**Proteome of Enterococcus faecalis V583 wild type in glucose-limited chemostat culture at pH 7.5 (1 to 339 of 1697)**

Enterococcus faecalis V583 is a vancomycin-resistant clinical isolate and a lactic acid bacterium that ferments sugars mainly to lactate. Wild-type cells were grown in glucose-limited chemostats in a chemically defined medium at 37°C under nitrogen gassing and sampled at steady state at pH 7.5, before the culture was shifted to pH 6.5. Whole-cell lysates were measured by data-independent acquisition (SWATH) mass spectrometry. The sample served as the baseline for comparison with a glutamine synthetase (glnA) deletion mutant that must import all of its glutamine.

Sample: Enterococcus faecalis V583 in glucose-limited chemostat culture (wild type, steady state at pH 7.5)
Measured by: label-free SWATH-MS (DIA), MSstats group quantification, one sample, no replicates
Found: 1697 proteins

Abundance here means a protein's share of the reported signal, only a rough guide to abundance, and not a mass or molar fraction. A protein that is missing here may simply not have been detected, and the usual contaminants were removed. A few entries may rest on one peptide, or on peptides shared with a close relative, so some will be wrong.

1. UPF0342 protein EF_0681 (EF_0681) — 5%
2. Large ribosomal subunit protein uL29 (rpmC) — 3.1%
3. Divergent 4Fe-4S mono-cluster domain-containing protein (EF_2622) — 2.9%
4. UPF0337 protein EF_1180 (EF_1180) — 2.9%
5. Cobalamin synthesis protein/P47K family protein (EF_3204) — 2.6%
6. Co-chaperonin GroES (groES) — 2.4%
7. Uncharacterized protein (EF_2847) — 2.2%
8. Stress response regulator gls24 homolog (EF_0080) — 1.9%
9. Uncharacterized protein (EF_2621) — 1.5%
10. XRE family transcriptional regulator (EF_C0012) — 1.2%
11. Uncharacterized protein (EF_0665) — 1.2%
12. Phosphocarrier protein HPr (ptsH) — 1.1%
13. Acyl carrier protein (acpP) — 1%
14. Uncharacterized protein (EF_0857) — 0.98%
15. Large ribosomal subunit protein uL30 (rpmD) — 0.98%
16. Large ribosomal subunit protein bL31B (rpmE2) — 0.94%
17. DUF5776 domain-containing protein (EF_2174) — 0.89%
18. Thioredoxin (trx) — 0.79%
19. Antitoxin (EF_A0065) — 0.76%
20. GcvH family protein (EF_2500) — 0.75%
21. DUF3042 family protein (EF_2784) — 0.75%
22. Aspartyl/glutamyl-tRNA(Asn/Gln) amidotransferase subunit C (gatC) — 0.73%
23. Formate acetyltransferase (pflB) — 0.71%
24. Large ribosomal subunit protein bL12 (rplL) — 0.7%
25. Elongation factor Tu (tuf) — 0.68%
26. Large ribosomal subunit protein uL6 (rplF) — 0.6%
27. DNA-binding protein HU (hup) — 0.56%
28. Uncharacterized protein (EF_0708) — 0.55%
29. Serine protease (EF_1817) — 0.55%
30. Gelatinase (gelE) — 0.54%
31. Small ribosomal subunit protein bS6 (rpsF) — 0.53%
32. General stress protein, putative (EF_1744) — 0.5%
33. Cold-shock domain family protein (EF_1367) — 0.46%
34. Acylphosphatase (acyP) — 0.46%
35. Pheromone cAD1 lipoprotein (EF_3256) — 0.44%
36. PTS system mannose-specific EIIAB component (EF_0020) — 0.43%
37. Dps family protein (EF_3233) — 0.43%
38. Ribosomal protein S1 (EF_1548) — 0.42%
39. PTS system, IIA component (EF_2603) — 0.42%
40. Peptidoglycan hydrolase (EF_2628) — 0.4%
41. Enolase (eno) — 0.4%
42. Basic membrane protein family (EF_0177) — 0.39%
43. Flavodoxin (EF_2562) — 0.38%
44. PTS EIIB type-2 domain-containing protein (EF_2965) — 0.37%
45. Uncharacterized protein (EF_1915) — 0.37%
46. DUF1797 family protein (EF_2888) — 0.37%
47. UPF0297 protein EF_1202 (EF_1202) — 0.36%
48. Aspartate 1-decarboxylase (panD) — 0.36%
49. UPF0291 protein EF_1580 (EF_1580) — 0.35%
50. UPF0145 protein EF_0241 (EF_0241) — 0.35%
51. Trigger factor (tig) — 0.35%
52. Large ribosomal subunit protein uL23 (rplW) — 0.34%
53. Peptidase C39-like domain-containing protein (EF_0123) — 0.34%
54. Large ribosomal subunit protein bL33C (rpmG3) — 0.33%
55. Transcription elongation factor GreA (greA) — 0.32%
56. Uncharacterized protein (EF_0953) — 0.31%
57. DNA-directed RNA polymerase subunit epsilon (rpoY) — 0.31%
58. PTS system, mannose-specific IID component (EF_0022) — 0.31%
59. DNA-directed RNA polymerase subunit omega (rpoZ) — 0.29%
60. Uncharacterized protein (EF_1325) — 0.29%
61. Translation initiation factor IF-1 (infA) — 0.29%
62. Peptidyl-prolyl cis-trans isomerase (EF_2898) — 0.29%
63. Large ribosomal subunit protein uL5 (rplE) — 0.28%
64. Ribosome-recycling factor (frr) — 0.28%
65. Large ribosomal subunit protein uL11 (rplK) — 0.28%
66. Autolysin (EF_0799) — 0.27%
67. Large ribosomal subunit protein bL27 (rpmA) — 0.26%
68. Exodeoxyribonuclease 7 small subunit (xseB) — 0.26%
69. Probable tautomerase EF_2859 (EF_2859) — 0.26%
70. Universal stress protein (EF_1982) — 0.26%
71. Oxidoreductase, aldo/keto reductase family (EF_1138) — 0.25%
72. Uncharacterized protein (EF_2483) — 0.25%
73. 5'-nucleotidase family protein (EF_0062) — 0.25%
74. DUF2969 domain-containing protein (EF_1324) — 0.24%
75. Small ribosomal subunit protein uS10 (rpsJ) — 0.24%
76. Phosphoribosylformylglycinamidine synthase subunit PurS (purS) — 0.23%
77. Uncharacterized protein (EF_1082) — 0.23%
78. V-type ATPase, subunit F (EF_1492) — 0.23%
79. Peptide methionine sulfoxide reductase MsrB (msrB) — 0.23%
80. DNA-binding protein (EF_B0041) — 0.22%
81. Large ribosomal subunit protein bL21 (rplU) — 0.22%
82. Uncharacterized protein (EF_0336) — 0.22%
83. Uncharacterized protein (EF_1560) — 0.22%
84. Uncharacterized protein (EF_2149) — 0.21%
85. Chaperone protein DnaK (dnaK) — 0.21%
86. Large ribosomal subunit protein uL14 (rplN) — 0.21%
87. DNA-binding protein (EF_3239) — 0.2%
88. DUF2188 domain-containing protein (EF_1794) — 0.2%
89. Large ribosomal subunit protein uL24 (rplX) — 0.2%
90. Superoxide dismutase [Fe] (sodA) — 0.2%
91. Thioredoxin family protein (EF_3036) — 0.2%
92. Peptide ABC transporter, peptide-binding protein (EF_3106) — 0.19%
93. Large ribosomal subunit protein uL1 (rplA) — 0.19%
94. Small ribosomal subunit protein uS19 (rpsS) — 0.19%
95. Biotin carboxyl carrier protein of acetyl-CoA carboxylase (accB) — 0.19%
96. Phosphoglycerate kinase (pgk) — 0.19%
97. Glyceraldehyde-3-phosphate dehydrogenase (gap-2) — 0.19%
98. Elongation factor P (efp) — 0.19%
99. Transcriptional regulator, AbrB family (EF_3261) — 0.19%
100. Cold-shock domain family protein (EF_2925) — 0.17%
101. Large ribosomal subunit protein bL9 (rplI) — 0.17%
102. Aldoketomutase (gloA) — 0.17%
103. Transcriptional regulator, Cro/CI family (EF_3221) — 0.17%
104. Iron-sulfur cluster biosynthesis protein (EF_2909) — 0.17%
105. UPF0358 protein EF_2458 (EF_2458) — 0.17%
106. Protein from nitrogen regulatory protein P-II (GLNB) family (EF_2763) — 0.16%
107. Chaperonin GroEL (groEL) — 0.16%
108. Large ribosomal subunit protein uL10 (rplJ) — 0.16%
109. Cell division protein DivIVA (divIVA) — 0.16%
110. DUF2187 domain-containing protein (EF_1315) — 0.16%
111. Replication initiation control protein YabA (yabA) — 0.16%
112. Cold shock domain family protein (EF_0781) — 0.15%
113. PTS system, IIA component (EF_2438) — 0.15%
114. OsmC/Ohr family protein (EF_0453) — 0.15%
115. Metallo-beta-lactamase superfamily protein (EF_2432) — 0.15%
116. Small ribosomal subunit protein bS16 (rpsP) — 0.15%
117. Small ribosomal subunit protein uS8 (rpsH) — 0.15%
118. Aldehyde-alcohol dehydrogenase (adhE) — 0.14%
119. Endoribonuclease YbeY (ybeY) — 0.14%
120. Large ribosomal subunit protein bL17 (rplQ) — 0.14%
121. Xaa-his dipeptidase (EF_0671) — 0.14%
122. Large ribosomal subunit protein bL25 (rplY) — 0.14%
123. Flavodoxin (EF_2201) — 0.14%
124. PTS system, IIA component (EF_0461) — 0.14%
125. GatB/YqeY domain-containing protein (EF_2415) — 0.14%
126. Thioredoxin-like fold domain-containing protein (EF_0770) — 0.13%
127. Fructose-bisphosphate aldolase class-II (fba) — 0.13%
128. PhnA protein (phnA) — 0.13%
129. Small ribosomal subunit protein bS20 (rpsT) — 0.13%
130. Microcompartment protein (EF_1623) — 0.13%
131. Membran protein, putative (EF_2708) — 0.13%
132. Uncharacterized protein (EF_0345) — 0.13%
133. Nucleoid-associated protein EF_2780 (EF_2780) — 0.13%
134. Uncharacterized protein (EF_2019) — 0.13%
135. CoA-binding domain protein (EF_1616) — 0.13%
136. Copper transport protein CopZ (copZ) — 0.13%
137. PTS system, IIB component (EF_1017) — 0.12%
138. Small ribosomal subunit protein uS9 (rpsI) — 0.12%
139. Lipoprotein, putative (EF_2144) — 0.12%
140. Q836G2 — 0.12%
141. Uncharacterized protein (EF_0003) — 0.12%
142. DUF4747 family protein (EF_2022) — 0.12%
143. Glyoxalase family protein (EF_2591) — 0.12%
144. DNA-damage-inducible protein J, putative (EF_0512) — 0.12%
145. Transcriptional regulator, Cro/CI family (EF_1422) — 0.12%
146. Transcriptional coactivator p15 (PC4) C-terminal domain-containing protein (EF_3132) — 0.12%
147. Triosephosphate isomerase (tpiA) — 0.11%
148. Small ribosomal subunit protein uS3 (rpsC) — 0.11%
149. Uncharacterized protein (EF_2341) — 0.11%
150. Transcription termination/antitermination protein NusG (nusG) — 0.11%
151. L-lactate dehydrogenase 1 (ldh1) — 0.11%
152. Lipoprotein, putative (EF_0304) — 0.11%
153. Large ribosomal subunit protein bL19 (rplS) — 0.11%
154. Adenylate kinase (adk) — 0.11%
155. PTS system, IIB component, putative (EF_1769) — 0.11%
156. Lactonase family protein (EF_1918) — 0.11%
157. Elongation factor Ts (tsf) — 0.11%
158. Arsenate reductase, putative (EF_2501) — 0.11%
159. 2,3-bisphosphoglycerate-dependent phosphoglycerate mutase (gpmA) — 0.11%
160. Uncharacterized protein (EF_A0081) — 0.11%
161. Uncharacterized protein (EF_B0065) — 0.11%
162. D-alanyl carrier protein (dltC) — 0.11%
163. YtxH domain-containing protein (EF_0686) — 0.11%
164. Pyruvate kinase (pyk) — 0.1%
165. Uncharacterized protein (EF_1934) — 0.1%
166. Ribosome hibernation promoting factor (yfiA) — 0.1%
167. Uncharacterized protein (EF_C0013) — 0.099%
168. phosphoenolpyruvate--glycerone phosphotransferase (EF_1361) — 0.098%
169. Major capsid protein, putative (EF_0339) — 0.098%
170. Citrate lyase acyl carrier protein (citD) — 0.097%
171. Glycosyl hydrolase, family 31/fibronectin type III domain protein (EF_1824) — 0.096%
172. Lipoprotein, putative (EF_0095) — 0.096%
173. Small ribosomal subunit protein uS5 (rpsE) — 0.096%
174. Lipoprotein, putative (EF_1796) — 0.096%
175. S-ribosylhomocysteine lyase (luxS) — 0.095%
176. SpaA-like prealbumin fold domain-containing protein (EF_2466) — 0.094%
177. Lipoprotein (EF_0637) — 0.094%
178. Uracil phosphoribosyltransferase (upp) — 0.094%
179. MIP18 family-like domain-containing protein (EF_1510) — 0.092%
180. Uncharacterized protein (EF_1022) — 0.092%
181. Cold-shock domain family protein (EF_1726) — 0.091%
182. Uncharacterized protein (EF_1458) — 0.09%
183. Cysteine synthase (cysK) — 0.09%
184. N5-carboxyaminoimidazole ribonucleotide synthase (purK-2) — 0.089%
185. DUF961 domain-containing protein (EF_2541) — 0.088%
186. Bifunctional protein pyrR (pyrR) — 0.087%
187. Veg family protein (EF_0050) — 0.087%
188. Uncharacterized protein (EF_0890) — 0.086%
189. PRD domain-containing protein (EF_0829) — 0.086%
190. Nucleoside diphosphate kinase (EF_1036) — 0.086%
191. Putative adhesin domain-containing protein LiaX (liaX) — 0.085%
192. Ascorbate-specific PTS system EIIA component (EF_1126) — 0.085%
193. Glutaredoxin-like protein NrdH (nrdH) — 0.085%
194. mannosyl-glycoprotein endo-beta-N-acetylglucosaminidase (EF_0114) — 0.085%
195. NrdI family protein (EF_1491) — 0.084%
196. Large ribosomal subunit protein uL4 (rplD) — 0.084%
197. ATP-dependent Clp protease proteolytic subunit (clpP) — 0.084%
198. adenosylhomocysteine nucleosidase (pfs) — 0.083%
199. Surface exclusion protein PrgA (prgA) — 0.082%
200. Uncharacterized protein (EF_1936) — 0.082%
201. Ornithine carbamoyltransferase, catabolic (arcB) — 0.081%
202. Pheromone binding protein, putative (EF_0063) — 0.08%
203. Uncharacterized protein (EF_0830) — 0.08%
204. Cell division protein FtsZ (ftsZ) — 0.08%
205. Amino acid ABC transporter, amino acid-binding protein (EF_1119) — 0.08%
206. Mga helix-turn-helix domain-containing protein (EF_0855) — 0.079%
207. Protein GrpE (grpE) — 0.079%
208. Chaperone protein ClpB (clpB) — 0.078%
209. Uncharacterized protein (EF_B0056) — 0.078%
210. Quaternary amine transport ATP-binding protein (EF_0865) — 0.077%
211. Lipoprotein, putative (EF_0164) — 0.077%
212. Large ribosomal subunit protein bL33B (rpmG2) — 0.076%
213. Phosphoenolpyruvate-protein phosphotransferase (ptsI) — 0.076%
214. Transcriptional regulator, Cro/CI family (EF_0524) — 0.075%
215. Thoeris anti-defense 2-like domain-containing protein (EF_1772) — 0.075%
216. Niacin transporter NiaX (EF_0937) — 0.075%
217. Foldase protein PrsA (prsA) — 0.074%
218. Glyceraldehyde-3-phosphate dehydrogenase (gap-1) — 0.074%
219. Deoxyribose-phosphate aldolase (deoC) — 0.074%
220. DUF910 family protein (EF_2789) — 0.074%
221. Sugar ABC transporter, sugar-binding protein (EF_1345) — 0.073%
222. Small ribosomal subunit protein uS2 (rpsB) — 0.073%
223. Uncharacterized protein (EF_3130) — 0.072%
224. Small ribosomal subunit protein uS13 (rpsM) — 0.071%
225. DNA-directed RNA polymerase subunit beta (rpoB) — 0.071%
226. Catabolite control protein A (ccpA) — 0.07%
227. Cysteine desulfurase (EF_2071) — 0.07%
228. Peptide ABC transporter, peptide-binding protein (EF_0907) — 0.068%
229. Diacylglycerol kinase catalytic domain protein (EF_2644) — 0.068%
230. Transcriptional regulator, Cro/CI family (EF_2040) — 0.067%
231. DUF961 domain-containing protein (EF_0132) — 0.067%
232. Ribosome-binding factor A (rbfA) — 0.066%
233. DNA-directed RNA polymerase subunit alpha (rpoA) — 0.066%
234. Oxidoreductase, short chain dehydrogenase/reductase family (EF_0076) — 0.066%
235. Lytic chitin monooxygenase (EF_0362) — 0.066%
236. Glyoxalase family protein (EF_3092) — 0.065%
237. Uncharacterized protein (EF_1451) — 0.065%
238. Chitinase (EF_0361) — 0.065%
239. Uncharacterized protein (EF_2405) — 0.065%
240. Transcriptional regulator, Cro/CI family (EF_2142) — 0.064%
241. Lipoprotein (EF_2496) — 0.064%
242. DUF2187 domain-containing protein (EF_2547) — 0.063%
243. SMI1/KNR4 family protein (EF_1318) — 0.063%
244. Probable manganese-dependent inorganic pyrophosphatase (ppaC) — 0.063%
245. Uncharacterized protein (EF_B00051) — 0.062%
246. Phosphopentomutase (deoB) — 0.062%
247. 6-phosphogluconate dehydrogenase, decarboxylating (gnd) — 0.062%
248. Large ribosomal subunit protein uL22 (rplV) — 0.062%
249. Citrate lyase subunit beta (citE) — 0.062%
250. Citrate lyase alpha chain (citF) — 0.061%
251. Proline dipeptidase (pepQ-1) — 0.061%
252. Small ribosomal subunit protein uS4 (rpsD) — 0.061%
253. WxL domain-containing protein (EF_3186) — 0.061%
254. NrdI protein (nrdI) — 0.06%
255. RNA-binding protein KhpB (khpB) — 0.06%
256. Dihydroxyacetone kinase family protein (EF_1360) — 0.06%
257. Uncharacterized protein (EF_2369) — 0.06%
258. Large ribosomal subunit protein bL36 (rpmJ) — 0.06%
259. Conserved domain protein (EF_B0034) — 0.059%
260. Small ribosomal subunit protein uS17 (rpsQ) — 0.059%
261. Nucleotide-binding protein EF_1165 (EF_1165) — 0.059%
262. Asp23/Gls24 family envelope stress response protein (EF_0976) — 0.059%
263. FMN-dependent NADH:quinone oxidoreductase (azoR) — 0.059%
264. Bacterial archaeo-eukaryotic release factor family 6 domain-containing protein (EF_1368) — 0.058%
265. Translation initiation factor IF-3 (infC) — 0.058%
266. Secreted antigen, putative (EF_0394) — 0.058%
267. Cold shock protein CspC (cspC) — 0.058%
268. Putative ABC transporter ATP-binding protein EF_2153 (EF_2153) — 0.057%
269. Mannose-6-phosphate isomerase (manA) — 0.057%
270. Peptide methionine sulfoxide reductase MsrA (msrA) — 0.057%
271. Coenzyme F420 hydrogenase domain protein (EF_2014) — 0.056%
272. Peptide ABC transporter, ATP-binding protein (EF_0911) — 0.056%
273. MOSC domain-containing protein (EF_1394) — 0.055%
274. NAD(P)-binding domain-containing protein (EF_3174) — 0.055%
275. Peptide deformylase (def) — 0.055%
276. Large ribosomal subunit protein uL15 (rplO) — 0.055%
277. UPF0223 protein EF_2462 (EF_2462) — 0.055%
278. Streptococcin A-M57 (EF_1097) — 0.054%
279. Transcriptional regulator, Cro/CI family (EF_2304) — 0.054%
280. ABM domain-containing protein (EF_1023) — 0.054%
281. Global transcriptional regulator Spx (spx) — 0.054%
282. UTP--glucose-1-phosphate uridylyltransferase (galU) — 0.053%
283. Large ribosomal subunit protein uL3 (rplC) — 0.053%
284. L-ribulose-5-phosphate 4-epimerase (araD) — 0.053%
285. Pyruvate dehydrogenase complex, E1 component, beta subunit (pdhB) — 0.053%
286. Dihydrofolate reductase (folA) — 0.053%
287. Metallo-beta-lactamase domain-containing protein (EF_2742) — 0.052%
288. Acetyltransferase (EF_1066) — 0.052%
289. HIT family protein (EF_0687) — 0.051%
290. Uncharacterized protein (EF_1571) — 0.051%
291. Large ribosomal subunit protein uL2 (rplB) — 0.05%
292. Adenylosuccinate synthetase (purA) — 0.05%
293. DUF1269 domain-containing protein (EF_1692) — 0.05%
294. DNA-binding response regulator (EF_3289) — 0.05%
295. 3-methyl-2-oxobutanoate hydroxymethyltransferase (panB) — 0.05%
296. Sporulation initiation inhibitor protein Soj (EF_B0064) — 0.05%
297. Methionine aminopeptidase (map) — 0.05%
298. Nucleoside 2-deoxyribosyltransferase (EF_2354) — 0.05%
299. DUF1048 domain-containing protein (EF_1298) — 0.05%
300. Hypoxanthine-guanine phosphoribosyltransferase (hpt) — 0.049%
301. Putative HNH nuclease YajD (EF_2825) — 0.049%
302. Allantoinase (allB) — 0.049%
303. 3-hydroxyacyl-[acyl-carrier-protein] dehydratase FabZ (fabZ1) — 0.048%
304. Uncharacterized protein (EF_2209) — 0.048%
305. ABC transporter, substrate-binding protein (EF_2903) — 0.048%
306. SPFH domain-containing protein (EF_2477) — 0.048%
307. DUF3862 domain-containing protein (EF_2480) — 0.048%
308. Transcriptional regulator, Cro/CI family (EF_0129) — 0.047%
309. Abortive phage resistance protein, putative (EF_3242) — 0.047%
310. Aspartate--tRNA ligase (aspS) — 0.047%
311. Membrane protein, putative (EF_0860) — 0.047%
312. Serine protease DO (htrA) — 0.046%
313. 2-dehydropantoate 2-reductase (EF_0517) — 0.046%
314. Polysaccharide lyase 8 family protein HylA (hylA) — 0.046%
315. 3-oxoacyl-[acyl-carrier-protein] reductase (fabG) — 0.046%
316. RNA-binding protein KhpA (khpA) — 0.046%
317. Probable transcriptional regulatory protein EF_2866 (EF_2866) — 0.046%
318. PTS system, IIA component (EF_1018) — 0.046%
319. Arginine deiminase (arcA) — 0.045%
320. Small ribosomal subunit protein uS11 (rpsK) — 0.045%
321. Large ribosomal subunit protein uL18 (rplR) — 0.045%
322. Small ribosomal subunit protein bS18 (rpsR) — 0.045%
323. Peptide ABC transporter, ATP-binding protein (EF_0912) — 0.045%
324. DUF1149 family protein (EF_0742) — 0.044%
325. Citrate transporter (EF_3327) — 0.044%
326. Cytidine deaminase (cdd) — 0.044%
327. Large ribosomal subunit protein uL16 (rplP) — 0.044%
328. ATP-dependent protease subunit HslV (hslV) — 0.044%
329. PepSY domain-containing protein (EF_3039) — 0.044%
330. Fumarate reductase flavoprotein subunit, putative (EF_2556) — 0.044%
331. Phosphotransferase enzyme II, B component SgaB (sgaB) — 0.043%
332. Inosine-5'-monophosphate dehydrogenase (guaB) — 0.043%
333. Single-stranded DNA-binding protein (ssb) — 0.043%
334. Endo-beta-N-acetylglucosaminidase (EF_2863) — 0.043%
335. Oxidoreductase, putative (EF_1226) — 0.043%
336. Ferredoxin (fer) — 0.042%
337. Aspartyl/glutamyl-tRNA(Asn/Gln) amidotransferase subunit B (gatB) — 0.042%
338. Transcriptional regulator, UvrC family (EF_C0011) — 0.042%
339. V-type ATPase, subunit K (EF_1494) — 0.042%

The most abundant proteins are mostly small, highly expressed housekeeping proteins: several ribosomal proteins, the co-chaperonin GroES, the phosphocarrier HPr, acyl carrier protein, thioredoxin and the nucleoid protein HU, along with elongation factor Tu. A number of small uncharacterized or UPF-family proteins also rank near the top, as do the stress protein Gls24 homolog and a Dps-family protein. The secreted proteases gelatinase (GelE) and a serine protease are detected among the abundant proteins. Values are each protein's share of the total measured signal, not absolute amounts.